**Uncharacterized protein (ZMO1587), Zymomonas mobilis**

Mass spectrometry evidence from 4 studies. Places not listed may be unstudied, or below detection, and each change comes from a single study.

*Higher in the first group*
Zymomonas mobilis ZM4 cultures in minimal glucose medium; oxygen exposure for 30 min vs anaerobic time zero: 1.7× (n=3)
Zymomonas mobilis ZM4 cultures in minimal glucose medium; oxygen exposure for 60 min vs anaerobic time zero: 1.6× (n=3)
Zymomonas mobilis ZM4 cultures in minimal glucose medium; oxygen exposure for 120 min vs anaerobic time zero: 1.6× (n=3)
cell pellets of Zymomonas mobilis ZM4 expressing Caulobacter crescentus glycosyl hydrolase GH3; cellobiose-adapted growth vs glucose growth: 7.4× (n=3)
cell pellets of Zymomonas mobilis ZM4 expressing Caulobacter crescentus glycosyl hydrolase GH3; sucrose-adapted growth vs glucose growth: 4.4× (n=3)
Zymomonas mobilis ZM4 cells grown in rich medium with glucose; aerobic vs anaerobic growth, rich medium, growth phase: quantified only in RMG aerobic growth (n=3)

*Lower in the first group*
Zymomonas mobilis ZM4 cultures grown anaerobically; 25% hydrolysate vs minimal medium: 19× (n=3)
Zymomonas mobilis ZM4 cultures grown anaerobically; 50% hydrolysate vs minimal medium: 13× (n=3)
Zymomonas mobilis ZM4 cultures grown anaerobically; 100% hydrolysate vs minimal medium: 48× (n=3)